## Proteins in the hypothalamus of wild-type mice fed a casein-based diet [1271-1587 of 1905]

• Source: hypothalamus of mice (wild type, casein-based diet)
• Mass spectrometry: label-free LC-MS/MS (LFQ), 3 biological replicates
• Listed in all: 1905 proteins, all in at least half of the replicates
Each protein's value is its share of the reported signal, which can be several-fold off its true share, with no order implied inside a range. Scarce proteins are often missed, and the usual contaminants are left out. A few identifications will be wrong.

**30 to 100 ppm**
Palmitoyl-protein thioesterase ABHD10, mitochondrial (Abhd10); Abl interactor 1 (Abi1); Abl interactor 2 (Abi2); Actin-binding LIM protein 2 (Ablim2); 3-ketoacyl-CoA thiolase A, peroxisomal (Acaa1a/Acaa1b); Medium-chain specific acyl-CoA dehydrogenase, mitochondrial (Acadm); Short/branched chain specific acyl-CoA dehydrogenase, mitochondrial (Acadsb); Very long-chain specific acyl-CoA dehydrogenase, mitochondrial (Acadvl); Acyl-coenzyme A thioesterase 11 (Acot11); Acyl-coenzyme A thioesterase 2, mitochondrial (Acot2); Acyl-coenzyme A thioesterase 9, mitochondrial (Acot9/Acot10); Low molecular weight phosphotyrosine protein phosphatase (Acp1); Long-chain-fatty-acid--CoA ligase 1 (Acsl1); Adhesion G protein-coupled receptor L1 (Adgrl1); Adenylosuccinate lyase (Adsl); Adenylosuccinate synthetase isozyme 1 (Adss1); Arf-GAP domain and FG repeat-containing protein 1 (Agfg1).
Agouti-related protein (Agrp); A-kinase anchor protein 12 (Akap12); Delta-aminolevulinic acid dehydratase (Alad); Aldehyde dehydrogenase X, mitochondrial (Aldh1b1); Aldehyde dehydrogenase family 3 member A2 (Aldh3a2); Delta-1-pyrroline-5-carboxylate dehydrogenase, mitochondrial (Aldh4a1); AP-1 complex subunit mu-1 (Ap1m1); Acylamino-acid-releasing enzyme (Apeh); Adipocyte plasma membrane-associated protein (Apmap); DCC-interacting protein 13-alpha (Appl1); Serine/threonine-protein kinase A-Raf (Araf); ADP-ribosylation factor GTPase-activating protein 1 (Arfgap1); Arfaptin-2 (Arfip2); Rho GTPase-activating protein 26 (Arhgap26); Rho GTPase-activating protein 44 (Arhgap44); Armadillo repeat-containing protein 1 (Armc1); Asparagine synthetase [glutamine-hydrolyzing] (Asns).
Outer mitochondrial transmembrane helix translocase (Atad1); Large proline-rich protein BAG6 (Bag6); Barrier-to-autointegration factor (Banf1); B-cell receptor-associated protein 31 (Bcap31); Biliverdin reductase A (Blvra); Mitotic checkpoint protein BUB3 (Bub3); ADP-ribosyl cyclase/cyclic ADP-ribose hydrolase 1 (Cd38); Centrin-2 (Cetn2); Secretogranin-1 (Chgb); Cytoskeleton-associated protein 5 (Ckap5); CAP-Gly domain-containing linker protein 2 (Clip2); Ciliary neurotrophic factor receptor subunit alpha (Cntfr); Contactin-2 (Cntn2); Collagen alpha-1(I) chain (Col1a1); Coatomer subunit beta (Copb1); Crk-like protein (Crkl); Cold shock domain-containing protein E1 (Csde1).
Casein kinase II subunit alpha' (Csnk2a2); Catenin delta-2 (Ctnnd2); Cullin-2 (Cul2); NADH-cytochrome b5 reductase 1 (Cyb5r1); Putative hydrolase DDAH2 (Ddah2); Dolichyl-diphosphooligosaccharide--protein glycosyltransferase 48 kDa subunit (Ddost); Diacylglycerol kinase beta (Dgkb); Dehydrogenase/reductase SDR family member 4 (Dhrs4); GTP-binding protein Di-Ras2 (Diras2); Disks large homolog 3 (Dlg3); DnaJ homolog subfamily C member 11 (Dnajc11); Ethylmalonyl-CoA decarboxylase (Echdc1); Enoyl-CoA delta isomerase 1, mitochondrial (Eci1); EH domain-containing protein 1 (Ehd1); Eukaryotic translation initiation factor 3 subunit A (Eif3a); Eukaryotic translation initiation factor 3 subunit B (Eif3b); Eukaryotic translation initiation factor 3 subunit D (Eif3d).
Eukaryotic translation initiation factor 3 subunit F (Eif3f); Eukaryotic translation initiation factor 3 subunit I (Eif3i); Eukaryotic translation initiation factor 4B (Eif4b); Eukaryotic translation initiation factor 4 gamma 1 (Eif4g1); Eukaryotic translation initiation factor 5 (Eif5); Echinoderm microtubule-associated protein-like 2 (Eml2); Enolase-phosphatase E1 (Enoph1); Glycerophosphocholine cholinephosphodiesterase ENPP6 (Enpp6); EPM2A-interacting protein 1 (Epm2aip1); Epidermal growth factor receptor substrate 15-like 1 (Eps15l1); Epidermal growth factor receptor kinase substrate 8 (Eps8); ERC protein 2 (Erc2); Enhancer of rudimentary homolog (Erh); Endoplasmic reticulum resident protein 44 (Erp44); Persulfide dioxygenase ETHE1, mitochondrial (Ethe1); Nuclease EXOG, mitochondrial (Exog); Protein FAM162A (Fam162a).
FERM, ARHGEF and pleckstrin domain-containing protein 1 (Farp1); Phenylalanine--tRNA ligase alpha subunit (Farsa); Phenylalanine--tRNA ligase beta subunit (Farsb); Farnesyl pyrophosphate synthase (Fdps); Peptidyl-prolyl cis-trans isomerase FKBP8 (Fkbp8); Fibronectin type III and SPRY domain-containing protein 1 (Fsd1); Far upstream element-binding protein 1 (Fubp1); Gamma-aminobutyric acid receptor-associated protein-like 2 (Gabarapl2); Trifunctional purine biosynthetic protein adenosine-3 (Gart); Glutamine amidotransferase-like class 1 domain-containing protein 1 (Gatd1); Glutamate--cysteine ligase regulatory subunit (Gclm); Glycine cleavage system H protein, mitochondrial (Gcsh); ATPase GET3 (Get3); Glycerol kinase (Gk); Golgi apparatus protein 1 (Glg1); Glutaredoxin-related protein 5, mitochondrial (Glrx5); Guanine nucleotide-binding protein G(I)/G(S)/G(O) subunit gamma-5 (Gng5).
Metabotropic glycine receptor (Gpr158); G-protein coupled receptor family C group 5 member B (Gprc5b); Glutathione peroxidase 1 (Gpx1); Glycogen synthase kinase-3 alpha (Gsk3a); Gelsolin (Gsn); Eukaryotic peptide chain release factor GTP-binding subunit ERF3A (Gspt1); Glutathione S-transferase kappa 1 (Gstk1); Maleylacetoacetate isomerase (Gstz1); Hydroxymethylglutaryl-CoA synthase, cytoplasmic (Hmgcs1); Heme oxygenase 2 (Hmox2); Heterogeneous nuclear ribonucleoprotein D-like (Hnrnpdl); Protein Hook homolog 3 (Hook3); (3R)-3-hydroxyacyl-CoA dehydrogenase (Hsd17b8); Heat shock 70 kDa protein 1A (Hspa1a/Hspa1b); Interleukin enhancer-binding factor 3 (Ilf3); Inositol polyphosphate 1-phosphatase (Inpp1); Importin-7 (Ipo7).
Isochorismatase domain-containing protein 1 (Isoc1); Intersectin-1 (Itsn1); Lysine--tRNA ligase (Kars1); KH domain-containing, RNA-binding, signal transduction-associated protein 1 (Khdrbs1); Kinesin-like protein KIF1A (Kif1a); Kinesin-1 heavy chain (Kif5b); GTPase KRas (Kras); Lysosome-associated membrane glycoprotein 1 (Lamp1); Alpha-2-macroglobulin receptor-associated protein (Lrpap1); Acyl-protein thioesterase 1 (Lypla1); Cation-dependent mannose-6-phosphate receptor (M6pr); ADP-ribose glycohydrolase MACROD1 (Macrod1); MAP kinase-activating death domain protein (Madd); MAP7 domain-containing protein 2 (Map7d2); Methylcrotonoyl-CoA carboxylase subunit alpha, mitochondrial (Mccc1); Methylcrotonoyl-CoA carboxylase beta chain, mitochondrial (Mccc2); Calcium uniporter protein, mitochondrial (Mcu).
LRP chaperone MESD (Mesd); Mitofusin-2 (Mfn2); MICOS complex subunit Mic10 (Micos10); Membrane protein MLC1 (Mlc1); MAGUK p55 subfamily member 2 (Mpp2); NADH-ubiquinone oxidoreductase chain 1 (Mtnd1); NADH-ubiquinone oxidoreductase chain 4 (Mtnd4); Myeloid-associated differentiation marker (Myadm); NAD kinase 2, mitochondrial (Nadk2); Neurobeachin (Nbea); Neurocalcin-delta (Ncald); Neutral cholesterol ester hydrolase 1 (Nceh1); NCK-interacting protein with SH3 domain (Nckipsd); Neurofibromin (Nf1); Cysteine desulfurase (Nfs1); Neuroglobin (Ngb); NIF3-like protein 1 (Nif3l1).
Omega-amidase NIT2 (Nit2); NmrA-like family domain-containing protein 1 (Nmral1); Glycylpeptide N-tetradecanoyltransferase 1 (Nmt1); Pro-neuropeptide Y (Npy); Nucleobindin-1 (Nucb1); Cleavage and polyadenylation specificity factor subunit 5 (Nudt21); Inositol polyphosphate 5-phosphatase OCRL (Ocrl); Oxytocin-neurophysin 1 (Oxt); PALM2-AKAP2 fusion protein (Pakap); Phosphoenolpyruvate carboxykinase [GTP], mitochondrial (Pck2); Protein piccolo (Pclo); Ethanolamine-phosphate cytidylyltransferase (Pcyt2); Dual specificity calcium/calmodulin-dependent 3',5'-cyclic nucleotide phosphodiesterase 1B (Pde1b); Xaa-Pro dipeptidase (Pepd); Prefoldin subunit 6 (Pfdn6); Membrane-associated progesterone receptor component 2 (Pgrmc2); Phosphatidylinositol 5-phosphate 4-kinase type-2 alpha (Pip4k2a).
Plexin-A4 (Plxna4); Pyridoxine-5'-phosphate oxidase (Pnpo); Peptidyl-prolyl cis-trans isomerase B (Ppib); Protein phosphatase 1E (Ppm1e); Protein phosphatase 1F (Ppm1f); Serine/threonine-protein phosphatase 2A 56 kDa regulatory subunit gamma isoform (Ppp2r5c); Palmitoyl-protein thioesterase 1 (Ppt1); PRA1 family protein 2 (Praf2); Protein arginine N-methyltransferase 1 (Prmt1); Phosphoribosyl pyrophosphate synthase-associated protein 1 (Prpsap1); Prostamide/prostaglandin F synthase (Prxl2b); 26S proteasome non-ATPase regulatory subunit 12 (Psmd12); 26S proteasome non-ATPase regulatory subunit 14 (Psmd14); 26S proteasome non-ATPase regulatory subunit 8 (Psmd8); Polypyrimidine tract-binding protein 2 (Ptbp2); Prostaglandin reductase 2 (Ptgr2); KH domain-containing RNA-binding protein QKI (Qki).
Ras-related protein Rab-4A (Rab4a); Ras-related protein Rab-8A (Rab8a); Ras-related protein Rab-9B (Rab9b); Rab GTPase-binding effector protein 1 (Rabep1); Geranylgeranyl transferase type-2 subunit alpha (Rabggta); Ras-related protein Rap-2a (Rap2a); RasGAP-activating-like protein 1 (Rasal1); Ras-specific guanine nucleotide-releasing factor 2 (Rasgrf2); Reticulocalbin-1 (Rcn1); RAB11-binding protein RELCH (Relch); GTP-binding protein Rheb (Rheb); Mitochondrial Rho GTPase 1 (Rhot1); Protein rogdi homolog (Rogdi); Large ribosomal subunit protein uL13 (Rpl13a); Large ribosomal subunit protein eL14 (Rpl14); Large ribosomal subunit protein uL22 (Rpl17); Ribosomal protein eL22-like 1 (Rpl22l1).
Large ribosomal subunit protein uL15 (Rpl27a); Large ribosomal subunit protein eL29 (Rpl29); Large ribosomal subunit protein uL29 (Rpl35); Large ribosomal subunit protein eL33 (Rpl35a); Large ribosomal subunit protein eL38 (Rpl38); Dolichyl-diphosphooligosaccharide--protein glycosyltransferase subunit 2 (Rpn2); Small ribosomal subunit protein uS11 (Rps14); Small ribosomal subunit protein uS12 (Rps23); Small ribosomal subunit protein uS7 (Rps5); Small COPII coat GTPase SAR1A (Sar1a); Sterol carrier protein 2 (Scp2); Protein transport protein Sec23A (Sec23a); Protein transport protein Sec31A (Sec31a); Methanethiol oxidase (Selenbp1/Selenbp2); SERPINE1 mRNA-binding protein 1 (Serbp1); Serpin B6 (Serpinb6); Serine/threonine-protein kinase SIK3 (Sik3).
Choline transporter-like protein 2 (Slc44a2); Sodium- and chloride-dependent glycine transporter 1 (Slc6a9); Cystine/glutamate transporter (Slc7a11); Large neutral amino acids transporter small subunit 1 (Slc7a5); Small nuclear ribonucleoprotein-associated protein B (Snrpb/Snrpn); Alpha-1-syntrophin (Snta1); Sorting nexin-4 (Snx4); Sorting nexin-5 (Snx5); Sorbin and SH3 domain-containing protein 1 (Sorbs1); SPARC-like protein 1 (Sparcl1); Serine racemase (Srr); Serine/arginine-rich splicing factor 7 (Srsf7); Lupus La protein homolog (Ssb); Signal transducing adapter molecule 1 (Stam); Striatin-3 (Strn3); Succinate--CoA ligase [GDP-forming] subunit beta, mitochondrial (Suclg2); Synapsin-3 (Syn3).
Ras/Rap GTPase-activating protein SynGAP (Syngap1); Transgelin (Tagln); Tubulin-specific chaperone A (Tbca); Transcription factor A, mitochondrial (Tfam); Threonine synthase-like 1 (Thnsl1); Transmembrane protein 65 (Tmem65); Lamina-associated polypeptide 2, isoforms beta/delta/epsilon/gamma (Tmpo); Thioredoxin-related transmembrane protein 4 (Tmx4); Target of Myb1 membrane trafficking protein (Tom1); Mitochondrial import receptor subunit TOM22 homolog (Tomm22); Mitochondrial import receptor subunit TOM34 (Tomm34); Tumor protein D52 (Tpd52); Tumor protein D54 (Tpd52l2); Tropomyosin alpha-4 chain (Tpm4); Transformer-2 protein homolog beta (Tra2b); TNF receptor-associated factor 3 (Traf3); Heat shock protein 75 kDa, mitochondrial (Trap1).
Trafficking protein particle complex subunit 3 (Trappc3); Translin-associated protein X (Tsnax); Tetratricopeptide repeat protein 7B (Ttc7b); Twinfilin-2 (Twf2); Thioredoxin domain-containing protein 5 (Txndc5); NEDD8-activating enzyme E1 catalytic subunit (Uba3); General vesicular transport factor p115 (Uso1); Valine--tRNA ligase (Vars1); Vacuolar protein sorting-associated protein 4A (Vps4a); Vacuolar protein sorting-associated protein VTA1 homolog (Vta1); Actin-binding protein WASF1 (Wasf1); Actin-binding protein WASF3 (Wasf3); WW domain-binding protein 2 (Wbp2); WD repeat-containing protein 47 (Wdr47).

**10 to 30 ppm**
Lysophosphatidylserine lipase ABHD12 (Abhd12); Isobutyryl-CoA dehydrogenase, mitochondrial (Acad8); AH receptor-interacting protein (Aip); Rho guanine nucleotide exchange factor 7 (Arhgef7); ATPase family AAA domain-containing protein 3A (Atad3a); Chromobox protein homolog 3 (Cbx3); Protein canopy homolog 2 (Cnpy2); Cullin-1 (Cul1); Cytochrome b5 (Cyb5a); Probable ATP-dependent RNA helicase DDX6 (Ddx6); Dipeptidyl peptidase 3 (Dpp3); Eukaryotic translation initiation factor 2 subunit 2 (Eif2s2); Eukaryotic translation initiation factor 3 subunit E (Eif3e); Mammalian ependymin-related protein 1 (Epdr1); Eukaryotic peptide chain release factor subunit 1 (Etf1); FAS-associated factor 2 (Faf2); Lysophospholipase D GDPD1 (Gdpd1); GRIP1-associated protein 1 (Gripap1); Hyaluronan and proteoglycan link protein 4 (Hapln4); Hydroxymethylglutaryl-CoA lyase, mitochondrial (Hmgcl); Heterochromatin protein 1-binding protein 3 (Hp1bp3).
Estradiol 17-beta-dehydrogenase 11 (Hsd17b11); Hyccin 2 (Hycc2); Kinesin light chain 2 (Klc2); Ragulator complex protein LAMTOR3 (Lamtor3); Galectin-related protein (Lgalsl); Ly-6/neurotoxin-like protein 1 (Lynx1); S-methyl-5'-thioadenosine phosphorylase (Mtap); NEDD8-activating enzyme E1 regulatory subunit (Nae1); NFU1 iron-sulfur cluster scaffold homolog, mitochondrial (Nfu1); Deaminated glutathione amidase (Nit1); Nuclear receptor-interacting protein 2 (Nrip2); Optic atrophy 3 protein homolog (Opa3); Serine/threonine-protein kinase PAK 2 (Pak2); E3 ubiquitin-protein ligase PPP1R11 (Ppp1r11); Ester hydrolase C11orf54 homolog (Q91V76); RNA-binding protein 14 (Rbm14); RNA-binding protein 3 (Rbm3); Regulator of microtubule dynamics protein 3 (Rmdn3); mRNA cap guanine-N(7) methyltransferase (Rnmt); Short coiled-coil protein (Scoc); Protein SEC13 homolog (Sec13).
Stomatin-like protein 2, mitochondrial (Stoml2); Talin-1 (Tln1); Protein disulfide-isomerase TMX3 (Tmx3); Tripartite motif-containing protein 3 (Trim3); Twinfilin-1 (Twf1); WD repeat domain phosphoinositide-interacting protein 2 (Wipi2).